## Plasma polar metabolites in adult male C57BL/6 mice on a 60% high-fat diet versus chow

Adult male C57BL/6 mice (24 to 28 weeks) ate either standard chow or a purified diet with 60% of calories from fat for 10 weeks. Plasma was drawn after a four-hour fast at three times of day. Polar metabolites from an automated liquid-liquid extraction were measured by negative-ion LC-MS. This diet is a standard model of diet-induced obesity and insulin resistance.

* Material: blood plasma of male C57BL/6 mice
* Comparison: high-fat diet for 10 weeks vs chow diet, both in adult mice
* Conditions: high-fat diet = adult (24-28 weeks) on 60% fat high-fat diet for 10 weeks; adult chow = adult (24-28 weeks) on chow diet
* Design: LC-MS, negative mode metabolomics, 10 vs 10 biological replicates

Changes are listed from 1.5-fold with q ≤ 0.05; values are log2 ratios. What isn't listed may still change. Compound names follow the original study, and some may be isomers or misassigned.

Of 109 compounds tested, 2 were higher and 10 lower in “high-fat diet” than in “adult chow”.

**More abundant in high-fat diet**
* Arachidonic acid	+2.0, 10/10 agree
* Cytidine	+0.6, 9/10 agree

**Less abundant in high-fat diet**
* Methyl glucoside	-5.6, 10/10 agree
* N-Acetylornithine	-4.4, 10/10 agree
* EPA	-2.5, 10/10 agree
* Cystine	-1.3, 10/10 agree
* N-Acetylglutamine	-1.1, 10/10 agree
* Pyruvic acid	-1.1, 10/10 agree
* Galactonic acid	-0.9, 10/10 agree
* Cysteic acid	-0.8, 10/10 agree
* Galacturonic acid	-0.7, 10/10 agree
* N-Acetylvaline	-0.6, 10/10 agree

Free arachidonic acid rises about fourfold and eicosapentaenoic acid falls about sixfold, mirroring the shift in the omega-6 to omega-3 balance of the fats eaten. The largest decrease, methyl glucoside, and the smaller fall in galacturonic acid involve compounds likely supplied by the plant components of chow, which the purified high-fat diet lacks. Pyruvate is also lower on the high-fat diet.